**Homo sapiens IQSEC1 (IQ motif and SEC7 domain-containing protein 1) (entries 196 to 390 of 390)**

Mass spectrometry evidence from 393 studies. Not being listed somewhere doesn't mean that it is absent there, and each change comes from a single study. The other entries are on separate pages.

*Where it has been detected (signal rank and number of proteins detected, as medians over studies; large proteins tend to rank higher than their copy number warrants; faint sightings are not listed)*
* pancreas [#4100 of 6200 (1 study)]
* MDA-MB-231 cells [#4200 of 6600 (7 studies, 1800 to 5500)]
* TT cells [#4700 of 8100 (1 study)]
* A2780 cells [#4500 of 7300 (1 study)]
* SW620 cells [#4500 of 7300 (2 studies, 4300 to 4600)]
* A549 cells (Homo sapiens with Influenza A virus) [#4900 of 8800 (2 studies, 4400 to 5400)]
* MIA PaCa-2 cells [#4400 of 7000 (1 study)]
* Flp-In 293 cells [#4600 of 7700 (1 study)]
* SH-SY5Y cells [#4700 of 8000 (10 studies, middle half 3700 to 5200)]
* H460 cells [#4300 of 6500 (1 study)]
* U2OS cells [#5000 of 8700 (3 studies, 4200 to 6000)]
* HEK293 cells [#4500 of 7200 (15 studies, middle half 4000 to 4900)]
* CD4+ T cells [#4700 of 7700 (2 studies)]
* COR-L24 cells [#5000 of 8500 (1 study)]
* liver endothelial cells [#5000 of 8400 (1 study)]
* endothelial colony forming cells [#5000 of 8300 (1 study)]
* LS1034 cells [#4900 of 7900 (1 study)]
* ovarian tumor [#4700 of 7300 (1 study)]
* colorectal cancer organoids [#4400 of 6400 (1 study)]
* MM.1S cells [#4600 of 7000 (3 studies, 3100 to 4700)]
* osteoblasts [#4700 of 7100 (1 study)]
* U-87 MG cells [#4800 of 7400 (1 study)]
* SaOS-2 cells [#4700 of 7000 (1 study)]
* HUVEC [#5300 of 8900 (2 studies, 5100 to 5600)]
* MDA-MB-468 cells [#5900 of 11000 (1 study)]
* SEM cells [#5100 of 8100 (1 study)]
* kidney endothelial cells [#5300 of 8500 (1 study)]
* liver metastasis [#4800 of 7000 (1 study)]
* HAP1 cells [#5000 of 7400 (6 studies, 4000 to 6600)]
* bone marrow mesenchymal stem cells [#4800 of 7100 (1 study)]
* DAOY cells [#4900 of 7000 (1 study)]
* OV81.2 cells [#4900 of 7200 (1 study)]
* MCF7 and T47D cells [#5000 of 7400 (1 study)]
* GAMG cells [#5000 of 7400 (1 study)]
* lung endothelial cells [#5400 of 8500 (1 study)]
* NCI-H1975 cells [#5300 of 7900 (1 study)]
* brain endothelial cells [#5500 of 8500 (1 study)]
* blood outgrowth endothelial cells [#5500 of 8300 (1 study)]
* cardiac endothelial cells [#5500 of 8400 (1 study)]
* Merkel cell carcinoma xenograft tumor (Homo sapiens with Mus musculus) [#6400 of 11000 (1 study)]
* aortic endothelial cells [#5700 of 8600 (1 study)]
* PSN1 cells [#5900 of 8900 (1 study)]
* Flp-In T-REx 293 cells [#5700 of 8300 (1 study)]
* cultured cancer cells [#5700 of 8300 (1 study)]
* mammary xenograft tumor (Homo sapiens with Mus musculus) [#5700 of 8300 (1 study)]
* iPSC-derived cardiomyocytes [#6800 of 11000 (1 study)]
* colorectal tumor [#6800 of 10000 (1 study)]

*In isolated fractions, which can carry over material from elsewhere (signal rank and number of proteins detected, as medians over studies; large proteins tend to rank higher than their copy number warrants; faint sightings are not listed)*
* brain, sarkosyl-insoluble fraction [#100 of 2500 (1 study)]
* angular gyrus, sarkosyl-insoluble fraction [#230 of 7500 (1 study)]
* cerebral cortex, insoluble fraction [#180 of 1200 (1 study)]
* frontal cortex, sarkosyl-insoluble fraction [#240 of 2100 (1 study)]
* cerebral cortex, sarkosyl-insoluble fraction [#230 of 1800 (1 study)]
* Huh7 cells, cytoplasm [#410 of 5700 (1 study)]
* cerebral cortex, synaptoneurosomes [#410 of 5400 (1 study)]
* spinal cord, synaptoneurosomes [#760 of 5500 (1 study)]
* SEM cells, cell surface [#500 of 2400 (1 study)]
* angular gyrus, Sarkosyl-soluble fraction [#710 of 4000 (1 study)]
* cerebral cortex, microvessels [#1000 of 6100 (1 study)]
* Huh7 cells, nucleus [#1100 of 4200 (1 study)]
* brain white matter, myelin [#1200 of 4600 (1 study)]
* HEK293T cells, microsomes [#1600 of 5600 (1 study)]

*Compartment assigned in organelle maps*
* cytosol [NCI-H1568 cells, NCI-H1975 cells, NCI-H2009 cells]
* nucleus [U2OS cells]

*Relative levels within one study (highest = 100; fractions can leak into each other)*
* prostate cancer cell lines 100, pleura cancer cell lines 92, thyroid cancer cells 76, haematopoietic and lymphoid cancer cell lines 70, down to biliary tract cancer cell lines 42
* MDA-MB-157 cells 100, HCC1419 cells 98, CAL-51 cells 64, MCF7 cells 63, down to SUM149PT cells 53
* RKO cells 100, induced pluripotent stem cells 98, HT-29 cells 56
* SEM cells cell surface 100, KOPN-8 cells cell surface 3, BEL-1 cells cell surface 2
* 380 cells 100, COG-LL-319h cells 94, COG-LL-402h cells 84, RCH-ACV cells 80, down to COG-LL-317 cells 15
* SNU-387 cells 100, SNU-182 cells 58, Huh7 cells 57, HepG2 cells 49, down to HLF cells 11
* SNU-387 cells 100, SNU-182 cells 58, Huh7 cells 58, HepG2 cells 49, down to HLF cells 11
* K562 cells 100, MOLM-16 cells 60, NOMO-1 cells 20
* fractions of HEK293T cells: REEP5-positive ER membrane vesicles 100, microsomes 65, whole 54

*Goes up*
* SARS-CoV-2 infection (24 h) vs mock, in human Calu-3 cells: 1.4-fold (n=3)
* day 43 vs day 0 of differentiation, in human cerebral organoids derived from stem cells: 1.4-fold (n=4)
* day 70 vs day 0 of differentiation, in human cerebral organoids derived from stem cells: 1.6-fold (n=4)
* day 120 vs day 0 of differentiation, in human cerebral organoids derived from stem cells: 1.7-fold (n=4)
* cortical organoids (IDMA medium) vs undifferentiated iPSCs, in 10-week cortical organoids differentiated from human induced pluripotent stem cells vs human induced pluripotent stem cells (UCLiOO017-A-1 line): 5-fold (n=3)
* cortical organoids (BrainPhys medium) vs undifferentiated iPSCs, in 10-week cortical organoids differentiated from human induced pluripotent stem cells vs human induced pluripotent stem cells (UCLiOO017-A-1 line): 4.5-fold (n=3)
* 14 days of differentiation (PBS) vs undifferentiated, in human neural stem cells differentiated in culture for 14 days vs human neural stem cells in culture: 2.4-fold (n=3)
* 60 days of differentiation vs undifferentiated stem cells, in human neocortex-derived neuroepithelial stem cell cultures: 2.2-fold (n=3)
* 90 days of differentiation vs undifferentiated stem cells, in human neocortex-derived neuroepithelial stem cell cultures: 2.1-fold (n=3)
* 120 days of differentiation vs undifferentiated stem cells, in human neocortex-derived neuroepithelial stem cell cultures: 1.5-fold (n=2)
* TGFB1 (10 ng/mL, 48 h) vs untreated, in human HCCLM3 hepatocellular carcinoma cells: 1.8-fold (n=3)
* indisulam (24 h) vs DMSO, in human HCT116 cells: 1.7-fold (n=6)
* replicative senescent vs proliferative, in NP-40-soluble fraction of human IMR90 lung fibroblasts: 1.5-fold (n=4)
* Ngn2-induced neurons (18 days) vs hiPSCs, in human hiPSC-derived Ngn2-induced neurons vs human hiPSCs: 5.1-fold (n=2)
* day 6 vs day 0 of neuronal differentiation, in H9 human embryonic stem cells differentiating into induced neurons by NGN2 induction: 2-fold (n=2)
* day 8 vs day 0 of neuronal differentiation, in H9 human embryonic stem cells differentiating into induced neurons by NGN2 induction: 3.4-fold (n=2)
* day 10 vs day 0 of neuronal differentiation, in H9 human embryonic stem cells differentiating into induced neurons by NGN2 induction: 5.7-fold (n=2)
* day 12 vs day 0 of neuronal differentiation, in H9 human embryonic stem cells differentiating into induced neurons by NGN2 induction: 7.6-fold (n=2)
* 9 days of differentiation vs undifferentiated iPSCs, in human iPSC-derived NGN2-induced glial-free excitatory neurons (igNeurons) differentiated from iPSCs: 3.5-fold (n=3)
* day 40 neurons vs undifferentiated iPSCs, in human iPSC-derived NGN2-induced glial-free excitatory neurons (igNeurons) differentiated from iPSCs: 5.7-fold (n=3)
* day 7 of neuronal induction vs undifferentiated iPSCs, in human iPSC-derived cells carrying doxycycline-inducible NGN2, cultured feeder-free: 5-fold (n=3)
* day 14 of neuronal induction vs undifferentiated iPSCs, in human iPSC-derived cells carrying doxycycline-inducible NGN2, cultured feeder-free: 5.2-fold (n=3)
* day 60 vs day 5 of maturation, cTnC D65A mutant, in human iPSC-derived cardiomyocytes: 2.9-fold (n=3)
* day 3 of neuronal differentiation vs undifferentiated iPSCs, in human KOLF2.1J iPSCs differentiated into neurons in culture: 1.8-fold (n=5)
* day 7 of neuronal differentiation vs undifferentiated iPSCs, in human KOLF2.1J iPSCs differentiated into neurons in culture: 3.1-fold (n=5)
* day 10 of neuronal differentiation vs undifferentiated iPSCs, in human KOLF2.1J iPSCs differentiated into neurons in culture: 2.9-fold (n=5)
* day 14 of neuronal differentiation vs undifferentiated iPSCs, in human KOLF2.1J iPSCs differentiated into neurons in culture: 3-fold (n=5); this study has 2 more such comparisons
* day 3 vs day 0 of doxycycline-induced NGN3 differentiation, in human NGN3-inducible iPSC-derived neurons (NGN3m line) differentiated in culture: 3.9-fold (n=3)
* day 5 vs day 0 of doxycycline-induced NGN3 differentiation, in human NGN3-inducible iPSC-derived neurons (NGN3m line) differentiated in culture: 5.2-fold (n=3)
* chronic BRAF-inhibitor resistant vs parental, both DMSO-treated, in human K029A melanoma cells: 1.9-fold (n=3)
* day 15 of differentiation vs day 0, wild type, in human LUHMES cells differentiated towards neurons in culture: 5.1-fold (n=3)
* DOT1L inhibitor plus EZH2 inhibitor vs DMSO, in human OCI-Ly18 diffuse large B cell lymphoma cells: 1.8-fold (n=4)
* PC3 prostate cancer cells vs benign RWPE-1 cells, both in MEM, in human PC3 prostate cancer cells vs human RWPE-1 benign prostate epithelial cells: 1.5-fold (n=3)
* day 3 vs day 0 of neuronal induction, 2D culture, in human ReNcell neural stem cells differentiated into neurons: 1.5-fold (n=2)
* day 8 vs day 0 of neuronal induction, 2D culture, in human ReNcell neural stem cells differentiated into neurons: 2.1-fold (n=2)
* day 18 vs day 0 of neuronal induction, 2D culture, in human ReNcell neural stem cells differentiated into neurons: 2.2-fold (n=2)
* day 3 vs day 0 of neuronal induction, 3D culture, in human ReNcell neural stem cells differentiated into neurons: 1.5-fold (n=2); this study has 2 more such comparisons
* differentiated vs undifferentiated, wild type, in human SH-SY5Y neuroblastoma cells: 1.9-fold (n=3)

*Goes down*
* EBV infection (4 days) vs uninfected, in primary B cells isolated from human peripheral blood and cultured: 1.4-fold (n=3)
* EBV infection (7 days) vs uninfected, in primary B cells isolated from human peripheral blood and cultured: 1.4-fold (n=3)
* EBV infection (14 days) vs uninfected, in primary B cells isolated from human peripheral blood and cultured: 1.5-fold (n=3)
* EBV infection (28 days) vs uninfected, in primary B cells isolated from human peripheral blood and cultured: 1.8-fold (n=3)
* tazemetostat vs DMSO, wild-type HIV-1 infection, in human CD4+ T cells infected in vitro with wild-type HIV-1: 1.6-fold (n=6)
* MG132 vs DMSO in complete medium, in human HEK293T cells: 1.5-fold (n=4)
* MG132 vs DMSO in cysteine-free medium, in human HEK293T cells: 2.2-fold (n=4)
* testosterone, follistatin and myokine cocktail combined vs untreated, in human embryonic stem cell-derived skeletal muscle myotubes (GENEA016 line) differentiated in culture: 1.7-fold (n=3)
* HCMV infection (72 h) vs mock, in ZAP knockout cells, in human HFF-1 foreskin fibroblasts: 1.5-fold (n=4)
* Torin2 (24 h) vs DMSO, in human HMC3 microglial cells: 1.9-fold (n=3)
* dengue virus 2 infection vs mock, in empty-vector control cells, in human Huh7.5 hepatoma cells transduced with lentivirus: 3.7-fold (n=5)
* iPSC 201B7 vs parental dermal fibroblasts, in human induced pluripotent stem cells 201B7 vs human dermal fibroblasts HDF1388 in culture: 2-fold (n=3)
* day 7 of differentiation vs day 0 iPSCs, in human Ff-I01 iPSCs differentiated into hepatocyte-like cells in 2D culture: 1.6-fold (n=3)
* day 9 of differentiation vs day 0 iPSCs, in human Ff-I01 iPSCs differentiated into hepatocyte-like cells in 2D culture: 1.4-fold (n=3)
* CTL019 CAR-T cells (3 days) vs no CAR-T cells, non-targeting control, in human JeKo-1 mantle cell lymphoma cells with CRISPR activation: 1.6-fold (n=3)
* activation for 18 h vs unstimulated, in human Jurkat T cells: 1.6-fold (n=3)
* M1 polarization (LPS + IFN-gamma) vs M2 polarization (IL-4 + IL-13), in in vitro polarized macrophages derived from blood monocytes of healthy donors: 4.4-fold (n=3)
* day 120 vs day 40 in hSYN1::dTomato+ neurons, in hSYN1::dTomato-positive cells FACS-sorted from telencephalic organoids grown from human H9 dual reporter stem cells: 1.5-fold (n=3)
* 10-fold excess cysteine vs complete medium (24 h), in human SKBR3 cells: 1.7-fold (n=3)
* 500 nM decitabine vs untreated, in human SKOV3-IP1 ovarian cancer cells: quantified only in control (n=3)
* TBXT-inhibiting DARPin D4 vs control DARPin E3_5, both with non-targeting sgRNA, in human UM-Chor1 chordoma cells expressing Cas9: 1.5-fold (n=3)
* TBXT-inhibiting DARPin D4 vs control DARPin E3_5, both with IGFBP3 knockout, in human UM-Chor1 chordoma cells expressing Cas9: 1.6-fold (n=3)
* 100 mM ethanol for 48 h vs untreated, in human VL-17A cells (HepG2 derivative overexpressing alcohol dehydrogenase and CYP2E1): 1.6-fold (n=5)

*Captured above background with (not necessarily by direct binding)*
* CAR-BirA BioID vs control construct, in streptavidin pull-downs from human 16HBE bronchial epithelial cells: 12-fold (n=4)
* 3xFLAG-AMBRA1 pull-down vs 3xFLAG alone, both with pevonedistat, in anti-FLAG pull-downs from human BT-16 atypical teratoid rhabdoid tumor cells: 2.1-fold (n=5)
* full-length MKLP2-GFP pull-down vs GFP alone, in GFP pull-downs from human cells: 2.1-fold (n=3)
* 2E7 antibody pull-down vs control IgG pull-down, both with in situ crosslinking, in antibody pull-downs from live cultured human cells: quantified only in 2E7 crosslinked (n=2)
* wild-type iRhom2-3xHA pull-down vs GFP control, in anti-HA immunoprecipitates from human HEK293 cells stably expressing GFP or HA-tagged mouse iRhom2: quantified only in wild-type iRhom2 (n=3)
* GFP-Scribble pull-down vs GFP alone, in anti-GFP pull-downs from human HEK293 cells transfected with GFP or GFP-Scribble: quantified only in GFP-Scribble (n=3)
* Halo-SAP25 1-200 pull-down vs Halo alone, in Halo-tag affinity purifications from transiently transfected human 293T cells: quantified only in SAP25 1-200 (n=2)
* Halo-SAP25 del110-119 pull-down vs Halo alone, in Halo-tag affinity purifications from transiently transfected human 293T cells: quantified only in SAP25 del110-119 (n=3)
* GFP-TRIB2 pull-down vs GFP alone, in anti-GFP pull-downs from human HEK293T cells transiently expressing GFP-fusion proteins: 5.9-fold (n=3)
* miniTurbo-CSNK1G1 (30 min biotin) vs miniTurbo-V5 alone (60 min biotin), in streptavidin pull-downs from human HEK293T cells: quantified only in CK1γ1 bait (n=3)
* HA-FBXO31(ΔF-box, D334N) pull-down vs no-bait control, untreated cells, in anti-HA pull-downs from FBXO31-knockout human HEK293T cells expressing HA-FBXO31(ΔF-box, D334N) vs FBXO31-knockout human HEK293T cells without HA-tagged bait, anti-HA pull-downs: quantified only in D334N IP (n=3)
* AS25 monobody pull-down vs HA4 Y87A control monobody pull-down, in streptavidin pull-downs with biotinylated monobodies from human K562 cell lysate: quantified only in AS25 (n=3)
* GFP-IQSEC1 variant 4 pull-down vs GFP alone, in GFP-Trap pull-downs from human PC3 prostate cancer cells: quantified only in IQSEC1 v4 (n=3)
* HA-FLAG-CCNF pull-down vs HA-FLAG-TBC1D7 pull-down, in anti-HA pull-downs from human SH-SY5Y cells stably expressing HA-FLAG-tagged proteins: quantified only in CCNF bait (n=3)
* Flag-Tet2CD pull-down vs empty vector pull-down, in anti-FLAG pull-downs from human SW620 colon cancer cells: quantified only in SW620 Tet2CD (n=3, technical repeats)

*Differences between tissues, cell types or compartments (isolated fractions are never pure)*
* primary adipocytes vs stromal vascular fraction, in Homo sapiens: 1.6-fold lower (n=7)
* density fraction 4 (endo-lysosomal-enriched EVs) vs fraction 1 (plasma membrane-enriched EVs), in extracellular vesicles isolated by density gradient from postmortem brain tissue of individuals with Alzheimer's disease: 1.9-fold higher (n=8)
* density fraction 8 vs fraction 1, in extracellular vesicles isolated by density gradient from postmortem brain tissue of individuals with Alzheimer's disease: 2.8-fold higher (n=5)
* nucleus vs cytosol, resting cells, in Homo sapiens CD4+ T cells: 2.1-fold lower (n=3)
* membrane/organelle fraction vs cytosol, resting cells, in Homo sapiens CD4+ T cells: 1.9-fold lower (n=3)
* fibroblasts vs iPSCs, in Homo sapiens: 1.6-fold higher (n=3)
* foreskin fibroblasts vs HS980 embryonic stem cells, in Homo sapiens: 1.5-fold higher (n=3)
* microsomes vs cell lysate, in human HEK293T cells expressing cleavable epitope-tagged SEC61b: 1.5-fold higher (n=3)
* HT-29 cells vs iPSCs, in Homo sapiens: 1.7-fold lower (n=3)
* neurites vs somata, wild-type ZNF804A, in Homo sapiens iPSC-derived cortical neurons: 2.1-fold higher (n=5)
* MoVes vs small EVs, in extracellular vesicles from human MDA-MB-231 breast cancer cells: 1.9-fold higher (n=3)
* nucleus vs whole cell input, in human neural stem cells: 1.6-fold lower (n=4)
* nucleus vs cytosol, in human neural stem cells: 1.9-fold lower (n=4)

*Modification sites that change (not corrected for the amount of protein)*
* S105 phosphorylation (Q6DN90): 10% serum (10 min) vs untreated, in human cardiac myocytes (HCM) in culture: 180-fold lower (n=4)
* S107 phosphorylation (Q6DN90): 30 min anti-IgM stimulation vs unstimulated, both with DMSO solvent, in human BL-2 Burkitt lymphoma cells: 1.5-fold higher (n=2)
* S107 phosphorylation (Q6DN90): 10% serum (10 min) vs untreated, in human BT-474 cells: 2.3-fold higher (n=4)
* S107 phosphorylation (Q6DN90): 10% serum (10 min) vs untreated, in human cardiac myocytes (HCM) in culture: 5.9-fold higher (n=4)
* S107 phosphorylation (Q6DN90): 10% serum (10 min) vs untreated, in human DLD-1 cells: 9.5-fold higher (n=4)
* S107 phosphorylation (Q6DN90): MRTX1257 (24 h) vs DMSO, in human NCI-H358 lung cancer cells: 1.7-fold lower (n=4)
* S107 phosphorylation (Q6DN90): 10% serum (10 min) vs untreated, in human HaCaT cells: 13-fold higher (n=4)
* S107 phosphorylation (Q6DN90): 10% serum (10 min) vs untreated, in human HepG2 cells: 3.5-fold higher (n=4)
* S107 phosphorylation (Q6DN90): 10% serum (10 min) vs untreated, in human ML-1 cells: 2.4-fold higher (n=4)
* S109 phosphorylation (Q6DN90): 30 min anti-IgM stimulation vs unstimulated, both with DMSO solvent, in human BL-2 Burkitt lymphoma cells: 2-fold higher (n=2)
* S160 phosphorylation (Q6DN90): 30 min anti-IgM stimulation vs unstimulated, both with DMSO solvent, in human BL-2 Burkitt lymphoma cells: 2-fold higher (n=2)
* S180 phosphorylation (Q6DN90): 30 min anti-IgM stimulation vs unstimulated, both with DMSO solvent, in human BL-2 Burkitt lymphoma cells: 3.5-fold lower (n=2)
* S180 phosphorylation (Q6DN90): 10% serum (10 min) vs untreated, in human BT-474 cells: 1.5-fold lower (n=4)
* S180 phosphorylation (Q6DN90): brigatinib (2.5 µM, 24 h) vs untreated, in human OVCAR-8 ovarian cancer cells: 3.1-fold lower (n=3)
* S180 phosphorylation (Q6DN90): 8 days vs 0 min of differentiation, in human pluripotent stem cells differentiating into cerebral organoids: 2.1-fold higher (n=4)
* S198 phosphorylation (Q6DN90): 10% serum (10 min) vs untreated, in human BT-474 cells: 31-fold lower (n=4)
* S198 phosphorylation (Q6DN90): 10% serum (10 min) vs untreated, in human HepG2 cells: 18-fold lower (n=4)
* S211 phosphorylation (Q6DN90): 30 min anti-IgM stimulation vs unstimulated, both with DMSO solvent, in human BL-2 Burkitt lymphoma cells: 2-fold higher (n=2)
* S225 phosphorylation (Q6DN90): cisplatin for 24 h vs untreated, V5-CT45 cells, in human OVCAR5 ovarian cancer cells: 2.6-fold higher (n=4)
* S253 phosphorylation (Q6DN90): 10% serum (10 min) vs untreated, in human cardiac myocytes (HCM) in culture: 7.7-fold lower (n=4)
* S417 phosphorylation (Q6DN90): CT45 siRNA vs control siRNA, carboplatin, in human 59M ovarian cancer cells: 2.3-fold lower (n=4)
* S417 phosphorylation (Q6DN90): MRTX1257 (24 h) vs DMSO, in human MIA PaCa-2 pancreatic cancer cells: 1.4-fold lower (n=4)
* S417 phosphorylation (Q6DN90): 8 days vs 0 min of differentiation, in human pluripotent stem cells differentiating into cerebral organoids: 1.6-fold higher (n=4)
* S512 phosphorylation (Q6DN90): activation for 18 h vs unstimulated, in human Jurkat T cells: 1.6-fold lower (n=3)
* S512 phosphorylation (Q6DN90): 8 days vs 0 min of differentiation, in human pluripotent stem cells differentiating into cerebral organoids: 2.7-fold higher (n=4)
* S515 phosphorylation (Q6DN90): 30 min anti-IgM stimulation vs unstimulated, both with DMSO solvent, in human BL-2 Burkitt lymphoma cells: 1.4-fold lower (n=2)
* S89 phosphorylation (Q6DN90): 10% serum (10 min) vs untreated, in human BT-474 cells: 1.6-fold lower (n=4)
* S89 phosphorylation (Q6DN90): Salmonella infection (30 min) vs uninfected, in human HCT116 cells: 3.7-fold higher (n=3)
* S89 phosphorylation (Q6DN90): Salmonella infection (2 h) vs uninfected, in human HCT116 cells: 2.4-fold higher (n=3)
* S89 phosphorylation (Q6DN90): Salmonella infection for 2 h vs 30 min, in human HCT116 cells: 1.5-fold lower (n=3)
* S925 phosphorylation (Q6DN90): activation for 6 h vs unstimulated, in human Jurkat T cells: 2-fold lower (n=3)
* S925 phosphorylation (Q6DN90): 4 days vs 0 min of differentiation, in human pluripotent stem cells differentiating into cerebral organoids: 1.4-fold higher (n=4)
* S925 phosphorylation (Q6DN90): 8 days vs 0 min of differentiation, in human pluripotent stem cells differentiating into cerebral organoids: 2-fold higher (n=4)
* T901 phosphorylation (Q6DN90): Prostetin (250 nM, 1 h) vs DMSO, both stimulated with bFGF, in human D425 medulloblastoma cells: 1.8-fold lower (n=3)